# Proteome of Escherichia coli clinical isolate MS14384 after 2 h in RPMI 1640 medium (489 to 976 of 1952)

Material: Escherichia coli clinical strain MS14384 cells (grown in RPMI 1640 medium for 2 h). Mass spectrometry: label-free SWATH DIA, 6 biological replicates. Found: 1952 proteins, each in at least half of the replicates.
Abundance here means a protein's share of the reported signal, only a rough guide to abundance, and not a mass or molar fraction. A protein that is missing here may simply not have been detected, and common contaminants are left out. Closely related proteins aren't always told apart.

| Gene | Amount (ppm) |
| --- | --- |
| fabZ | 320 |
| rodZ | 320 |
| trpS | 320 |
| ugpB | 320 |
| trhP | 320 |
| acrB | 320 |
| ddlA | 320 |
| trpC | 310 |
| ynjE | 310 |
| mtlD | 310 |
| rhlB | 310 |
| bamD | 310 |
| mppA | 310 |
| yahO | 310 |
| mrp | 310 |
| lptD | 310 |
| glmM | 310 |
| lpoB | 310 |
| ddpA | 300 |
| yhhA | 300 |
| nagA | 300 |
| cadA | 300 |
| patD | 300 |
| thrC | 300 |
| yihD | 290 |
| der | 290 |
| sra | 290 |
| hybC | 290 |
| cyoA | 290 |
| chrR | 290 |
| yfiF | 290 |
| ygaM | 290 |
| erfK | 290 |
| garR | 290 |
| pyrD | 280 |
| suhB | 280 |
| fur | 280 |
| damX | 280 |
| ppiA | 280 |
| usg | 280 |
| maeA | 280 |
| msyB | 280 |
| ytfQ | 280 |
| rnb | 280 |
| cpxR | 280 |
| ygeY | 280 |
| uvrA | 280 |
| sufC | 280 |
| ucpA | 280 |
| yqjG | 280 |
| cysS | 270 |
| prpC | 270 |
| hemC | 270 |
| gshA | 270 |
| pepT | 270 |
| plsB | 270 |
| lpoA | 270 |
| argG | 270 |
| eco | 270 |
| purE | 270 |
| yebF | 270 |
| yibN | 270 |
| greA | 270 |
| glgC | 270 |
| ftsY | 270 |
| xthA | 260 |
| gltD | 260 |
| prfB | 260 |
| bepA | 260 |
| aceB | 260 |
| ytfE | 260 |
| rpmF | 260 |
| ydiH | 260 |
| nfuA | 260 |
| yidC | 260 |
| yfgD | 260 |
| tas | 250 |
| yebC | 250 |
| ubiE | 250 |
| yjgR | 250 |
| metE | 250 |
| rsmC | 250 |
| miaB | 250 |
| araF | 250 |
| ydjA | 250 |
| fadB | 250 |
| sufD | 250 |
| ybaB | 250 |
| secB | 250 |
| gshB | 250 |
| yjdJ | 250 |
| zapG | 250 |
| yicC | 240 |
| yhjG | 240 |
| ahpF | 240 |
| prpB | 240 |
| moaB | 240 |
| otsA | 240 |
| sdaA | 240 |
| yciN | 240 |
| mtnN | 240 |
| ssb | 240 |
| ygfK | 240 |
| prc | 240 |
| zipA | 240 |
| hemY | 240 |
| yidB | 230 |
| dcp | 230 |
| pntA | 230 |
| nagE | 230 |
| pdxJ | 230 |
| fimC | 230 |
| lepA | 230 |
| glnB | 230 |
| ybgI | 230 |
| maoP | 230 |
| aroG | 230 |
| hslO | 230 |
| ubiK | 230 |
| yhgF | 230 |
| glpC | 230 |
| efp | 220 |
| purU | 220 |
| rfbB | 220 |
| slt | 220 |
| ptsG | 220 |
| ppk | 220 |
| uspD | 220 |
| selD | 220 |
| yghU | 220 |
| yiaF | 220 |
| purM | 210 |
| elbB | 210 |
| ydcS | 210 |
| mrcB | 210 |
| rob | 210 |
| glpB | 210 |
| pspA | 210 |
| uvrB | 210 |
| ydgJ | 210 |
| dcyD | 210 |
| hxpA | 210 |
| glgP | 210 |
| parC | 210 |
| bglX | 210 |
| can | 210 |
| yiiM | 210 |
| gpsA | 210 |
| ftsA | 200 |
| murD | 200 |
| appA | 200 |
| yhhX | 200 |
| moeA | 200 |
| fucU | 200 |
| rapA | 200 |
| yfeX | 200 |
| baeR | 200 |
| ilvA | 200 |
| rfbA | 200 |
| cmk | 200 |
| yhbS | 200 |
| pqiB | 200 |
| map | 200 |
| ribC | 190 |
| dxs | 190 |
| trpE | 190 |
| ycjY | 190 |
| dnaJ | 190 |
| hypB | 190 |
| cdd | 190 |
| galK | 190 |
| ilvE | 190 |
| ycfP | 190 |
| alaC | 190 |
| obgE | 190 |
| gstB | 190 |
| slyA | 180 |
| ydiJ | 180 |
| hisJ | 180 |
| astC | 180 |
| frsA | 180 |
| apt | 180 |
| ribD | 180 |
| lolA | 180 |
| proB | 180 |
| ribB | 180 |
| oppD | 180 |
| hycE | 180 |
| hpt | 180 |
| aldA | 180 |
| trpGD | 180 |
| dhaK | 180 |
| fumB | 180 |
| codA | 180 |
| seqA | 180 |
| aroB | 180 |
| lptB | 180 |
| mug | 180 |
| mak | 180 |
| efeO | 170 |
| ybhC | 170 |
| rlmB | 170 |
| hslV | 170 |
| cpoB | 170 |
| gnsB | 170 |
| pntB | 170 |
| proQ | 170 |
| erpA | 170 |
| ppsR | 170 |
| argT | 170 |
| lsrB | 170 |
| hemE | 170 |
| galM | 170 |
| secD | 170 |
| murA | 160 |
| pdxB | 160 |
| rph | 160 |
| lhr | 160 |
| ychN | 160 |
| mog | 160 |
| manZ | 160 |
| metR | 160 |
| ptrA | 160 |
| nuoI | 160 |
| fruB | 160 |
| hflX | 160 |
| aroK | 160 |
| nlpD | 160 |
| cysE | 160 |
| dolP | 160 |
| murE | 160 |
| gpr | 160 |
| glpX | 150 |
| dld | 150 |
| ompX | 150 |
| frmA | 150 |
| ligA | 150 |
| glcG | 150 |
| sufB | 150 |
| rmuC | 150 |
| cobB | 150 |
| gdhA | 150 |
| sdhD | 150 |
| nuoE | 150 |
| yjiM | 150 |
| metAS | 150 |
| ftnA | 150 |
| bglA | 150 |
| tyrB | 150 |
| cheY | 150 |
| prfC | 150 |
| rcsB | 150 |
| accB | 150 |
| glk | 150 |
| psd | 150 |
| trmB | 150 |
| fabA | 150 |
| hfq | 140 |
| darP | 140 |
| yejK | 140 |
| pth | 140 |
| cfa | 140 |
| rsmH | 140 |
| rluD | 140 |
| patZ | 140 |
| metH | 140 |
| btuE | 140 |
| argH | 140 |
| qmcA | 140 |
| ybiT | 140 |
| purR | 140 |
| yeaY | 140 |
| dcd | 140 |
| tam | 140 |
| solA | 140 |
| murC | 140 |
| yceF | 140 |
| bioD2 | 140 |
| ppx | 140 |
| kdsB | 140 |
| rapZ | 130 |
| yidA | 130 |
| hscA | 130 |
| engB | 130 |
| arcB | 130 |
| uxaA | 130 |
| ydcL | 130 |
| deaD | 130 |
| zapA | 130 |
| mnmE | 130 |
| cueO | 130 |
| yhjJ | 130 |
| msrA | 130 |
| yfgM | 130 |
| yedD | 130 |
| yebE | 130 |
| pyrF | 130 |
| nrdR | 130 |
| ydhR | 130 |
| ycgL | 130 |
| mukB | 130 |
| coaBC | 130 |
| gsiB | 130 |
| yceB | 130 |
| lpxA | 130 |
| ysgA | 130 |
| ymdB | 130 |
| hisB | 130 |
| dadA | 120 |
| kdsD | 120 |
| hrpA | 120 |
| malP | 120 |
| yibT | 120 |
| napA | 120 |
| fmt | 120 |
| mlaD | 120 |
| amn | 120 |
| pflA | 120 |
| ygiF | 120 |
| msrB | 120 |
| dsbC | 120 |
| rpmE | 120 |
| ynfD | 120 |
| udk | 120 |
| aroA | 120 |
| glgB | 120 |
| ybaK | 120 |
| artP | 120 |
| prpD | 120 |
| glnQ | 120 |
| lptE | 120 |
| dut | 120 |
| yciK | 120 |
| rseB | 120 |
| yhiI | 120 |
| tamB | 120 |
| minC | 120 |
| parE | 120 |
| cra | 120 |
| miaA | 120 |
| minE | 120 |
| hemB | 120 |
| sufS | 120 |
| uxuB | 120 |
| rihA | 120 |
| ydcF | 110 |
| rfbD | 110 |
| oxyR | 110 |
| pxpC | 110 |
| ppiC | 110 |
| yfhM | 110 |
| dmsB | 110 |
| kdgR | 110 |
| trxC | 110 |
| mlaA | 110 |
| fic | 110 |
| gmk | 110 |
| nagD | 110 |
| lolB | 110 |
| proX | 110 |
| bcsB | 110 |
| frlR | 110 |
| asmA | 110 |
| mnmA | 110 |
| hisC | 110 |
| gph | 110 |
| pyrE | 110 |
| yggX | 110 |
| mgsA | 110 |
| gutQ | 110 |
| hemH | 110 |
| yeeN | 110 |
| mscS | 110 |
| dnaN | 110 |
| yjiN | 110 |
| fadE | 110 |
| fdhE | 110 |
| pepE | 110 |
| betB | 110 |
| cysI | 110 |
| yjdI | 100 |
| phoU | 100 |
| gudD | 100 |
| nfsA | 100 |
| nusB | 100 |
| ycgM | 100 |
| ytfJ | 100 |
| oppF | 100 |
| surE | 100 |
| yfcH | 100 |
| tyrR | 100 |
| rlpA | 100 |
| sbcB | 100 |
| lepB | 100 |
| proXp-y | 100 |
| ybhG | 100 |
| sspB | 100 |
| dapB | 99 |
| hxpB | 99 |
| kch | 99 |
| yodD | 99 |
| focA | 99 |
| chbB | 98 |
| rlmJ | 98 |
| pdxH | 98 |
| glyQ | 98 |
| ygiC | 98 |
| nrfA | 98 |
| aroH | 97 |
| cysB | 97 |
| gcd | 96 |
| lipA | 96 |
| nrdD | 96 |
| amyA | 96 |
| yebY | 96 |
| yrdA | 95 |
| lsrF | 95 |
| yaeP | 95 |
| yddE | 95 |
| yhfG | 95 |
| aphA | 94 |
| folD | 94 |
| yicH | 94 |
| xdhD | 94 |
| ftsE | 92 |
| ghrA | 92 |
| gss | 92 |
| nanK | 92 |
| ubiD | 92 |
| mutS | 92 |
| yebV | 92 |
| cutC | 92 |
| pspE | 92 |
| sbmC | 91 |
| hemN | 91 |
| fruA | 91 |
| rof | 91 |
| relA | 91 |
| yiaD | 91 |
| orn | 91 |
| metJ | 90 |
| ddlB | 90 |
| elaA | 90 |
| yraR | 89 |
| garD | 89 |
| yeiP | 88 |
| ygeW | 88 |
| ynjA | 88 |
| folC | 88 |
| ynfF | 87 |
| ihfB | 87 |
| narZ | 86 |
| ptsN | 86 |
| nikA | 86 |
| tatA | 86 |
| fre | 85 |
| ltaE | 85 |
| psiF | 85 |
| truD | 85 |
| ssnA | 84 |
| yedP | 84 |
| ybfF | 84 |
| hisG | 84 |
| ycbX | 83 |
| yecA | 83 |
| zraP | 83 |
| yoaC | 83 |
| cysG | 82 |
| yajL | 82 |
| hypE | 82 |
| ydeI | 82 |
| astD | 82 |
| yahJ | 81 |
| prmA | 81 |
| sppA | 81 |
| thyA | 81 |
| ispH | 81 |
| ycdY | 80 |
| yghX | 80 |
| aroC | 80 |
| alaA | 79 |
| rdgB | 79 |
| ndh | 79 |
| rclA | 79 |
| tesB | 79 |
| galT | 79 |
| mdoH | 79 |
| ygiM | 79 |